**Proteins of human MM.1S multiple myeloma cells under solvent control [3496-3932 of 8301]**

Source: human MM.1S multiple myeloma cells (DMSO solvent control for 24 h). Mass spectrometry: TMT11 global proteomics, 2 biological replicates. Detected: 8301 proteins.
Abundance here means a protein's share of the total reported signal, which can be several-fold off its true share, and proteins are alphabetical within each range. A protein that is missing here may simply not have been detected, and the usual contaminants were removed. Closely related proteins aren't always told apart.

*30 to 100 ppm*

AAAS
AAGAB
AAR2
ABHD16A
ABRAXAS2
ACBD5
ACSF3
ACTR10
ACTR1B
ACTR8
ALCAM
ALG1
ALG2
ALKBH5
ANAPC2
AP1G2
AP1S1
APOOL
APPL2
ARAF
ARFRP1
ARHGAP15
ARID5A
ARL2
ARL6IP5
ARMH3
ARNT
ARPC1A
ASF1A
ATE1
ATG5
ATP13A3
ATP6AP1
ATP9B
ATRIP
ATXN2
AVL9
BABAM2
BAX
BCL2L1
BID
BIRC2
BLOC1S1
BNIP1
BOLA2
BPNT2
BRAP
BRK1
BSG
BUD13
C11orf98
CANT1
CBX1
CBX8
CCDC90B
CCL3/CCL3L1
CCP110
CDC20
CDCA5
CDCA8
CDK7
CEP128
CEP135
CETN2
CGN
CHAC2
CHCHD2/CHCHD2P9
CHD8
CHEK2
CIRBP
CIT
CLNS1A
CLP1
CNOT4
CNTRL
COMMD4
COX19
CPPED1
CRIP1
CRTAP
CTDSPL2
CTSB
CYC1
CYP51A1
DAP
DAPP1
DBR1
DCTD
DCTPP1
DDRGK1
DDX31
DGCR8
DGLUCY
DHRS4
DHRS7
DHRS7B
DMAC2
DNAJC19
DOK2
DOT1L
DPH1
DPP8
DR1
DUS2
DUSP23
DYNC1LI2
DYNLRB1
E2F4
ELOC
EMSY
ENOSF1
ERAL1
ERCC2
ERGIC1
ERI3
ESS2
ETHE1
EYA3
FBH1
FBXO3
FCSK
FDFT1
FEM1B
FERMT1
FGFR1OP2
FLNB
FNDC3A
FOXK2
FPGS
FRG1
FSAF1
FTL
GADD45GIP1
GAMT
GATB
GHDC
GIGYF1
GLCCI1
GLRX
GMIP
GMPR2
GNB1L
GOLM2
GON4L
GON7
GOSR1
GPRIN1
GUF1
GUSB
H1-5
HAGH
HDAC6
HDAC7
HELB
HELZ2
HIBADH
HLA-C
HLCS
HPS3
HPS6
HSD17B7
HSDL1
HSH2D
IBA57
ICAM2
IFIT5
INO80
INTS10
INTS12
INTS5
INTS8
IRF2BP2
ISG20
JMY
KANSL3
KAT7
KATNB1
KDM4A
KHDC4
KHDRBS3
KHK
KIF20A
KIN
KLC2
KMT2B
KNOP1
KPNA3
LAMTOR2
LANCL1
LDLR
LEMD2
LEO1
LIPA
LLGL1
LMTK2
LRRC41
LRRC57
LRRK1
LSM1
LSM14B
LSM8
LTV1
MACO1
MAK16
MAP3K2
MAP7
MAPK3
MAU2
MCUR1
MEF2C
MFF
MIB1
MICALL1
MIX23
MMTAG2
MNAT1
MORF4L1
MRI1
MRPL14
MRPL16
MRPL17
MRPL22
MRPL23
MRPL41
MRPS12
MRPS15
MRPS34
MRTFB
MTA1
MTCH2
MTIF3
MTO1
MTX2
MVB12A
MVD
NADK2
NAGA
NARS2
NCAM1
NCF4
NDE1
NDUFA12
NDUFA2
NDUFA7
NDUFAF1
NDUFAF7
NDUFC2/NDUFC2-KCTD14
NDUFS4
NDUFS5
NEDD4
NEU1
NFATC2IP
NGDN
NLE1
NMNAT1
NOC4L
NOP9
NOPCHAP1
NRF1
NSMCE4A
NSUN4
NSUN6
NUB1
NUDCD2
NUSAP1
OCIAD1
OCIAD2
ORC4
OSBPL1A
PACSIN1
PAFAH1B3
PAIP1
PALLD
PAXIP1
PCIF1
PDCD2L
PDK2
PDK3
PECAM1
PELO
PEX5
PGAM5
PI4K2A
PIAS1
PIH1D1
PIP4K2C
PLEKHA5
PLEKHO2
PLGRKT
PLOD2
PLOD3
PLXNB2
PODXL
POLR1F
POLR2D
POLR2H
POMP
POU2F1/POU2F3
PPFIBP1
PPM1F
PPP1R12B
PPP1R12C
PPP1R2
PPP3CB
PPP4C
PREB
PRKAA1
PRKAG1
PRORP
PRPF38B
PRR12
PSMB9
PSMG3
PTPN7
PTPRA
QKI
RAB21
RAB22A
RAB35
RAB43
RAC1
RAD17
RAD51AP1
RAPH1
RASSF4
RBIS
RBM42
RBM7
RELB
REPIN1
REXO4
RGS10
RHPN2
RIOK3
RNASEH2C
RNF123
RNF169
RNF31
RNPS1
ROBO1
RPAP1
RPL35
RPL7L1
RPRD1A
RPS27
RPS6KA5
RREB1
S100A10
SAP130
SAR1B
SCRN2
SCRN3
SDF2
SDF2L1
SEPSECS
SETD1A
SH2D4A
SIPA1
SKA2
SLC30A1
SLC33A1
SLFN13
SNF8
SNRNP27
SNRPD1
SNX27
SNX8
SOAT1
SPAG7
SPIN1
SRA1
SRFBP1
SRSF10
STARD5
STRN4
TAMM41
TANK
TDP1
TDP2
TDRKH
TEC
TELO2
TENT4B
TEP1
TEX2
TFB1M
TGOLN2
THEM4
THG1L
TIA1
TIGAR
TIMM10
TJAP1
TMC6
TMED7/TICAM2
TMEM109
TMSB15B/TMSB15A
TNRC6A
TOMM22
TOP3A
TOR1A
TOR3A
TOX4
TPRG1L
TRABD
TRIOBP
TRIT1
TSC1
TTF2
TXNL4B
UBAC1
UBAP1
UBE2D3
UBE2G1
UBE2H
UBN1
UBN2
UCKL1
UEVLD
URI1
USE1
VTI1A
WDR46
WDR6
WRNIP1
WWC3
XIAP
YTHDF1
YY1
ZDHHC5
ZFP91
ZNF143
ZNF148
ZNF654
ZNF830
ZNFX1
ZNHIT2